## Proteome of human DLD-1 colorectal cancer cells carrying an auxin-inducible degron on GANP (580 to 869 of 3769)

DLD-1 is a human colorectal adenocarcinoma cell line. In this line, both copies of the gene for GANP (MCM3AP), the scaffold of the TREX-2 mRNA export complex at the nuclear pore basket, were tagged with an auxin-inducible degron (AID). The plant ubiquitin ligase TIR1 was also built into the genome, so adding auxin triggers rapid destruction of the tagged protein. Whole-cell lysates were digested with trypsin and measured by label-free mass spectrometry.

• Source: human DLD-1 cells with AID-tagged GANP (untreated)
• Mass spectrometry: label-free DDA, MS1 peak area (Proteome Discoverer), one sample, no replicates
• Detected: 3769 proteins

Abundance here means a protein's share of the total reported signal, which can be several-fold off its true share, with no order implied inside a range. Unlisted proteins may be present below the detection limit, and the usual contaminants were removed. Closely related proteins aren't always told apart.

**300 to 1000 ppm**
Dynactin subunit 2 (DCTN2) [Q13561].

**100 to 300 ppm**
Alanine--tRNA ligase, cytoplasmic (AARS1) [P49588]; ATP-binding cassette sub-family F member 1 (ABCF1) [Q8NE71]; 3-ketoacyl-CoA thiolase, peroxisomal (ACAA1) [P09110]; Very long-chain specific acyl-CoA dehydrogenase, mitochondrial (ACADVL) [P49748]; Apoptotic chromatin condensation inducer in the nucleus (ACIN1) [Q9UKV3]; Cytosolic acyl coenzyme A thioester hydrolase (ACOT7) [O00154]; Fatty acid CoA ligase Acsl3 (ACSL3) [O95573]; Actin-like protein 6A (ACTL6A) [O96019]; Alpha-adducin (ADD1) [P35611]; Alcohol dehydrogenase class-3 (ADH5) [P11766]; Proteasomal ubiquitin receptor ADRM1 (ADRM1) [Q16186]; Apoptosis-inducing factor 1, mitochondrial (AIFM1) [O95831]; GTP:AMP phosphotransferase AK3, mitochondrial (AK3) [Q9UIJ7]; Aldo-keto reductase family 1 member A1 (AKR1A1) [P14550]; Aldehyde dehydrogenase, mitochondrial (ALDH2) [P05091]; 4-trimethylaminobutyraldehyde dehydrogenase (ALDH9A1) [P49189]; THO complex subunit 4 (ALYREF) [Q86V81]; Coatomer subunit delta (ARCN1) [P48444]; ADP-ribosylation factor 4 (ARF4) [P18085]; Actin-related protein 2/3 complex subunit 2 (ARPC2) [O15144]; Sodium/potassium-transporting ATPase subunit beta-3 (ATP1B3) [P54709]; ATP synthase F(1) complex subunit gamma, mitochondrial (ATP5F1C) [P36542]; ATP synthase F(1) complex subunit delta, mitochondrial (ATP5F1D) [P30049]; ATP synthase peripheral stalk subunit d, mitochondrial (ATP5PD) [O75947]; V-type proton ATPase catalytic subunit A (ATP6V1A) [P38606]; V-type proton ATPase subunit B, brain isoform (ATP6V1B2) [P21281]; Ataxin-2-like protein (ATXN2L) [Q8WWM7].
BAG family molecular chaperone regulator 2 (BAG2) [O95816]; Large proline-rich protein BAG6 (BAG6) [P46379]; Bcl-2-associated transcription factor 1 (BCLAF1) [Q9NYF8]; Flavin reductase (NADPH) (BLVRB) [P30043]; Mitotic checkpoint protein BUB3 (BUB3) [O43684]; eIF5-mimic protein 2 (BZW1) [Q7L1Q6]; Calpain-2 catalytic subunit (CAPN2) [P17655]; Cysteine--tRNA ligase, cytoplasmic (CARS1) [P49589]; Chromobox protein homolog 5 (CBX5) [P45973]; PAT complex subunit CCDC47 (CCDC47) [Q96A33]; Cadherin-1 (CDH1) [P12830]; Cyclin-dependent kinase 1 (CDK1) [P06493]; MICOS complex subunit MIC19 (CHCHD3) [Q9NX63]; Cold-inducible RNA-binding protein (CIRBP) [Q14011]; Clathrin light chain A (CLTA) [P09496]; Calponin-3 (CNN3) [Q15417]; Protein canopy homolog 2 (CNPY2) [Q9Y2B0]; Coatomer subunit beta (COPB1) [P53618]; Coatomer subunit beta' (COPB2) [P35606]; Coatomer subunit epsilon (COPE) [O14579]; Coatomer subunit gamma-1 (COPG1) [Q9Y678]; COP9 signalosome complex subunit 2 (COPS2) [P61201]; Coronin-1A (CORO1A) [P31146]; Coronin-1B (CORO1B) [Q9BR76]; Cytochrome c oxidase subunit 6B1 (COX6B1) [P14854]; Copine-3 (CPNE3) [O75131]; Quinone oxidoreductase (CRYZ) [Q08257].
Cold shock domain-containing protein E1 (CSDE1) [O75534]; Cysteine and glycine-rich protein 1 (CSRP1) [P21291]; CTP synthase 1 (CTPS1) [P17812]; Cathepsin B (CTSB) [P07858]; Cytochrome b5 (CYB5A) [P00167]; NADH-cytochrome b5 reductase 3 (CYB5R3) [P00387]; Cytochrome c1, heme protein, mitochondrial (CYC1) [P08574]; ATP-dependent RNA helicase DDX3X (DDX3X) [O00571]; ATP-dependent RNA helicase DDX42 (DDX42) [Q86XP3]; Probable ATP-dependent RNA helicase DDX46 (DDX46) [Q7L014]; Probable ATP-dependent RNA helicase DDX6 (DDX6) [P26196]; 2,4-dienoyl-CoA reductase [(3E)-enoyl-CoA-producing], mitochondrial (DECR1) [Q16698]; H/ACA ribonucleoprotein complex subunit DKC1 (DKC1) [O60832]; Dihydrolipoyl dehydrogenase, mitochondrial (DLD) [P09622]; Dihydrolipoyllysine-residue succinyltransferase component of 2-oxoglutarate dehydrogenase complex, mitochondrial (DLST) [P36957]; DnaJ homolog subfamily A member 2 (DNAJA2) [O60884]; DnaJ homolog subfamily B member 1 (DNAJB1) [P25685]; DnaJ homolog subfamily C member 7 (DNAJC7) [Q99615]; DnaJ homolog subfamily C member 8 (DNAJC8) [O75937]; Dipeptidyl peptidase 3 (DPP3) [Q9NY33]; Developmentally-regulated GTP-binding protein 1 (DRG1) [Q9Y295]; Destrin (DSTN) [P60981]; Thymidylate kinase (DTYMK) [P23919]; Deoxyuridine 5'-triphosphate nucleotidohydrolase, mitochondrial (DUT) [P33316]; Cytoplasmic dynein 1 intermediate chain 2 (DYNC1I2) [Q13409]; Early endosome antigen 1 (EEA1) [Q15075]; Eukaryotic translation elongation factor 1 epsilon-1 (EEF1E1) [O43324].
Interferon-induced, double-stranded RNA-activated protein kinase (EIF2AK2) [P19525]; Eukaryotic translation initiation factor 3 subunit G (EIF3G) [O75821]; Eukaryotic translation initiation factor 3 subunit J (EIF3J) [O75822]; Eukaryotic translation initiation factor 3 subunit K (EIF3K) [Q9UBQ5]; Eukaryotic translation initiation factor 3 subunit M (EIF3M) [Q7L2H7]; Eukaryotic initiation factor 4A-II (EIF4A2) [Q14240]; Eukaryotic translation initiation factor 4 gamma 2 (EIF4G2) [P78344]; Eukaryotic translation initiation factor 4H (EIF4H) [Q15056]; Eukaryotic translation initiation factor 5 (EIF5) [P55010]; Elongin-B (ELOB) [Q15370]; Elongin-C (ELOC) [Q15369]; Emerin (EMD) [P50402]; Band 4.1-like protein 2 (EPB41L2) [O43491]; Epoxide hydrolase 1 (EPHX1) [P07099]; ERO1-like protein alpha (ERO1A) [Q96HE7]; S-formylglutathione hydrolase (ESD) [P10768]; Eukaryotic peptide chain release factor subunit 1 (ETF1) [P62495]; Protein FAM136A (FAM136A) [Q96C01]; Phenylalanine--tRNA ligase alpha subunit (FARSA) [Q9Y285]; Ubiquitin-like FUBI-ribosomal protein eS30 fusion protein (FAU) [P62861]; Squalene synthase (FDFT1) [P37268]; Flap endonuclease 1 (FEN1) [P39748]; Four and a half LIM domains protein 2 (FHL2) [Q14192]; Peptidyl-prolyl cis-trans isomerase FKBP1A (FKBP1A) [P62942]; Far upstream element-binding protein 3 (FUBP3) [Q96I24]; Ras GTPase-activating protein-binding protein 2 (G3BP2) [Q9UN86]; Elongation factor G, mitochondrial (GFM1) [Q96RP9].
Glyoxalase domain-containing protein 4 (GLOD4) [Q9HC38]; Glutaminase kidney isoform, mitochondrial (GLS) [O94925]; Glia maturation factor beta (GMFB) [P60983]; Guanine nucleotide-binding protein G(I)/G(S)/G(T) subunit beta-2 (GNB2) [P62879]; Glyoxylate reductase/hydroxypyruvate reductase (GRHPR) [Q9UBQ7]; GrpE protein homolog 1, mitochondrial (GRPEL1) [Q9HAV7]; G-rich sequence factor 1 (GRSF1) [Q12849]; Gelsolin (GSN) [P06396]; Eukaryotic peptide chain release factor GTP-binding subunit ERF3A (GSPT1) [P15170]; Glutathione reductase, mitochondrial (GSR) [P00390]; Hydroxyacyl-coenzyme A dehydrogenase, mitochondrial (HADH) [Q16836]; Trifunctional enzyme subunit beta, mitochondrial (HADHB) [P55084]; Host cell factor 1 (HCFC1) [P51610]; Hepatoma-derived growth factor (HDGF) [P51858]; Beta-hexosaminidase subunit beta (HEXB) [P07686]; High mobility group protein B3 (HMGB3) [O15347]; Heme oxygenase 2 (HMOX2) [P30519]; Heterogeneous nuclear ribonucleoprotein R (HNRNPR) [O43390]; Hypoxanthine-guanine phosphoribosyltransferase (HPRT1) [P00492]; Hydroxysteroid dehydrogenase-like protein 2 (HSDL2) [Q6YN16]; Isoleucine--tRNA ligase, mitochondrial (IARS2) [Q9NSE4]; Isocitrate dehydrogenase [NADP], mitochondrial (IDH2) [P48735]; Isocitrate dehydrogenase [NAD] subunit alpha, mitochondrial (IDH3A) [P50213]; Isocitrate dehydrogenase [NAD] subunit beta, mitochondrial (IDH3B) [O43837]; Scaffold protein ILK (ILK) [Q13418]; Inverted formin-2 (INF2) [Q27J81]; Importin-4 (IPO4) [Q8TEX9].
Ras GTPase-activating-like protein IQGAP1 (IQGAP1) [P46940]; Integrin alpha-6 (ITGA6) [P23229]; Jupiter microtubule associated homolog 1 (JPT1) [Q9UK76]; Kinesin-1 heavy chain (KIF5B) [P33176]; Kinectin (KTN1) [Q86UP2]; Mitochondrial proton/calcium exchanger protein (LETM1) [O95202]; LIM domain and actin-binding protein 1 (LIMA1) [Q9UHB6]; Protein ERGIC-53 (LMAN1) [P49257]; Lon protease homolog, mitochondrial (LONP1) [P36776]; Leukotriene A-4 hydrolase (LTA4H) [P09960]; Putative RNA-binding protein Luc7-like 2 (LUC7L2) [Q9Y383]; MARCKS-related protein (MARCKSL1) [P49006]; S-adenosylmethionine synthase isoform type-2 (MAT2A) [P31153]; NAD-dependent malic enzyme, mitochondrial (ME2) [P23368]; Methionine aminopeptidase 1 (METAP1) [P53582]; Large ribosomal subunit protein bL12m (MRPL12) [P52815]; Cytochrome c oxidase subunit 2 (MT-CO2) [P00403]; Mitochondrial carrier homolog 2 (MTCH2) [Q9Y6C9]; Myotrophin (MTPN) [P58546]; Exosome RNA helicase MTR4 (MTREX) [P42285]; Myeloid-derived growth factor (MYDGF) [Q969H8]; Unconventional myosin-Ib (MYO1B) [O43795]; Unconventional myosin-VI (MYO6) [Q9UM54]; N-alpha-acetyltransferase 15, NatA auxiliary subunit (NAA15) [Q9BXJ9]; Condensin complex subunit 1 (NCAPD2) [Q15021]; NADH-ubiquinone oxidoreductase 75 kDa subunit, mitochondrial (NDUFS1) [P28331]; Ubiquitin-like protein NEDD8 (NEDD8) [Q15843].
Na(+)/H(+) exchange regulatory cofactor NHE-RF1 (NHERF1) [O14745]; Protein Niban 2 (NIBAN2) [Q96TA1]; Protein NipSnap homolog 1 (NIPSNAP1) [Q9BPW8]; Nucleolar protein 56 (NOP56) [O00567]; NAD(P)H dehydrogenase [quinone] 1 (NQO1) [P15559]; NSFL1 cofactor p47 (NSFL1C) [Q9UNZ2]; 5'-nucleotidase (NT5E) [P21589]; Cleavage and polyadenylation specificity factor subunit 5 (NUDT21) [O43809]; ADP-sugar pyrophosphatase (NUDT5) [Q9UKK9]; Nuclear pore complex protein Nup50 (NUP50) [Q9UKX7]; Nuclear pore complex protein Nup93 (NUP93) [Q8N1F7]; Nuclear transport factor 2 (NUTF2) [P61970]; Succinyl-CoA:3-ketoacid coenzyme A transferase 1, mitochondrial (OXCT1) [P55809]; Polyadenylate-binding protein 1 (PABPC1) [P11940]; Polyadenylate-binding protein 4 (PABPC4) [Q13310]; Platelet-activating factor acetylhydrolase IB subunit alpha2 (PAFAH1B2) [P68402]; Serine/threonine-protein kinase PAK 2 (PAK2) [Q13177]; Pyridoxal kinase (PDXK) [O00764]; ATP-dependent 6-phosphofructokinase, platelet type (PFKP) [Q01813]; Serine/threonine-protein phosphatase PGAM5, mitochondrial (PGAM5) [Q96HS1]; Phosphoglucomutase-1 (PGM1) [P36871]; Perilipin-3 (PLIN3) [O60664]; Plastin-3 (PLS3) [P13797]; Plexin-B2 (PLXNB2) [O15031]; Purine nucleoside phosphorylase (PNP) [P00491]; Serine/threonine-protein phosphatase PP1-beta catalytic subunit (PPP1CB) [P62140]; Serine/threonine-protein phosphatase 2A 55 kDa regulatory subunit B alpha isoform (PPP2R2A) [P63151].
Protein arginine N-methyltransferase 5 (PRMT5) [O14744]; Pre-mRNA-processing factor 40 homolog A (PRPF40A) [O75400]; Pre-mRNA-processing factor 6 (PRPF6) [O94906]; Proteasome subunit alpha type-7 (PSMA7) [O14818]; Proteasome subunit beta type-3 (PSMB3) [P49720]; Proteasome subunit beta type-7 (PSMB7) [Q99436]; 26S proteasome regulatory subunit 4 (PSMC1) [P62191]; 26S proteasome non-ATPase regulatory subunit 12 (PSMD12) [O00232]; 26S proteasome non-ATPase regulatory subunit 14 (PSMD14) [O00487]; 26S proteasome non-ATPase regulatory subunit 4 (PSMD4) [P55036]; 26S proteasome non-ATPase regulatory subunit 5 (PSMD5) [Q16401]; 26S proteasome non-ATPase regulatory subunit 6 (PSMD6) [Q15008]; 26S proteasome non-ATPase regulatory subunit 8 (PSMD8) [P48556]; Proteasome activator complex subunit 1 (PSME1) [Q06323]; Proteasome activator complex subunit 3 (PSME3) [P61289]; Paraspeckle component 1 (PSPC1) [Q8WXF1]; Phosphoserine phosphatase (PSPH) [P78330]; Pyrroline-5-carboxylate reductase 1, mitochondrial (PYCR1) [P32322]; Ras-related protein Rab-14 (RAB14) [P61106]; Ras-related protein Rab-18 (RAB18) [Q9NP72]; Ras-related protein Rab-5C (RAB5C) [P51148]; RNA-binding protein 25 (RBM25) [P49756]; RNA-binding protein 39 (RBM39) [Q14498]; RNA-binding protein 8A (RBM8A) [Q9Y5S9]; RNA-binding motif protein, X chromosome (RBMX) [P38159]; Replication factor C subunit 4 (RFC4) [P35249]; Aminopeptidase B (RNPEP) [Q9H4A4].
Rho-associated protein kinase 2 (ROCK2) [O75116]; Replication protein A 70 kDa DNA-binding subunit (RPA1) [P27694]; Large ribosomal subunit protein eL34 (RPL34) [P49207]; Small ribosomal subunit protein eS27 (RPS27) [P42677]; Ubiquitin-ribosomal protein eS31 fusion protein (RPS27A) [P62979]; Small ribosomal subunit protein eS28 (RPS28) [P62857]; Protein S100-A14 (S100A14) [Q9HCY8]; Protein S100-A16 (S100A16) [Q96FQ6]; Protein S100-A4 (S100A4) [P26447]; SAP domain-containing ribonucleoprotein (SARNP) [P82979]; Spliceosome associated factor 3, U4/U6 recycling protein (SART3) [Q15020]; Sterol carrier protein 2 (SCP2) [P22307]; Succinate dehydrogenase [ubiquinone] flavoprotein subunit, mitochondrial (SDHA) [P31040]; Protein transport protein Sec61 subunit alpha isoform 1 (SEC61A1) [P61619]; Protein transport protein Sec61 subunit beta (SEC61B) [P60468]; Septin-11 (SEPTIN11) [Q9NVA2]; SERPINE1 mRNA-binding protein 1 (SERBP1) [Q8NC51]; Leukocyte elastase inhibitor (SERPINB1) [P30740]; Sphingosine-1-phosphate lyase 1 (SGPL1) [O95470]; SH3 domain-binding glutamic acid-rich-like protein 3 (SH3BGRL3) [Q9H299]; S-phase kinase-associated protein 1 (SKP1) [P63208]; Large neutral amino acids transporter small subunit 1 (SLC7A5) [Q01650]; Structural maintenance of chromosomes protein 1A (SMC1A) [Q14683]; Structural maintenance of chromosomes protein 3 (SMC3) [Q9UQE7]; Structural maintenance of chromosomes protein 4 (SMC4) [Q9NTJ3]; Structural maintenance of chromosomes flexible hinge domain-containing protein 1 (SMCHD1) [A6NHR9]; WD40 repeat-containing protein SMU1 (SMU1) [Q2TAY7].
Small nuclear ribonucleoprotein Sm D3 (SNRPD3) [P62318]; Small nuclear ribonucleoprotein E (SNRPE) [P62304]; Small nuclear ribonucleoprotein F (SNRPF) [P62306]; Kunitz-type protease inhibitor 1 (SPINT1) [O43278]; Sequestosome-1 (SQSTM1) [Q13501]; Spermidine synthase (SRM) [P19623]; Signal recognition particle receptor subunit alpha (SRPRA) [P08240]; Signal recognition particle receptor subunit beta (SRPRB) [Q9Y5M8]; Serine/arginine-rich splicing factor 10 (SRSF10) [O75494]; Translocon-associated protein subunit delta (SSR4) [P51571]; Stomatin-like protein 2, mitochondrial (STOML2) [Q9UJZ1]; Dolichyl-diphosphooligosaccharide--protein glycosyltransferase subunit STT3A (STT3A) [P46977]; Succinate--CoA ligase [ADP-forming] subunit beta, mitochondrial (SUCLA2) [Q9P2R7]; Protein SGT1 homolog (SUGT1) [Q9Y2Z0]; Small ubiquitin-related modifier 2 (SUMO2) [P61956]; Treacle protein (TCOF1) [Q13428]; Testin (TES) [Q9UGI8]; Tropomodulin-3 (TMOD3) [Q9NYL9]; Lamina-associated polypeptide 2, isoform alpha (TMPO) [P42166]; Thioredoxin-related transmembrane protein 1 (TMX1) [Q9H3N1]; Mitochondrial import receptor subunit TOM34 (TOMM34) [Q15785]; Mitochondrial import receptor subunit TOM70 (TOMM70) [O94826]; DNA topoisomerase 1 (TOP1) [P11387]; Tumor protein D52 (TPD52) [P55327]; Tumor protein D54 (TPD52L2) [O43399]; Nucleoprotein TPR (TPR) [P12270]; Transformer-2 protein homolog alpha (TRA2A) [Q13595].
Thiosulfate sulfurtransferase (TST) [Q16762]; Tubulin--tyrosine ligase-like protein 12 (TTLL12) [Q14166]; Tubulin alpha-4A chain (TUBA4A) [P68366]; Tubulin beta-6 chain (TUBB6) [Q9BUF5]; Twinfilin-1 (TWF1) [Q12792]; Thioredoxin domain-containing protein 12 (TXNDC12) [O95881]; Thioredoxin domain-containing protein 17 (TXNDC17) [Q9BRA2]; Splicing factor U2AF 35 kDa subunit-like protein (U2AF1L5) [P0DN76]; Splicing factor U2AF 65 kDa subunit (U2AF2) [P26368]; U2 snRNP-associated SURP motif-containing protein (U2SURP) [O15042]; Ubiquitin-like modifier-activating enzyme 6 (UBA6) [A0AVT1]; SUMO-conjugating enzyme UBC9 (UBE2I) [P63279]; Ubiquitin-conjugating enzyme E2 K (UBE2K) [P61086]; Ubiquitin-conjugating enzyme E2 N (UBE2N) [P61088]; E3 ubiquitin-protein ligase UBR4 (UBR4) [Q5T4S7]; UDP-glucose:glycoprotein glucosyltransferase 1 (UGGT1) [Q9NYU2]; Cytochrome b-c1 complex subunit 7 (UQCRB) [P14927]; Vesicle-associated membrane protein-associated protein B/C (VAPB) [O95292]; Vacuolar protein sorting-associated protein 35 (VPS35) [Q96QK1].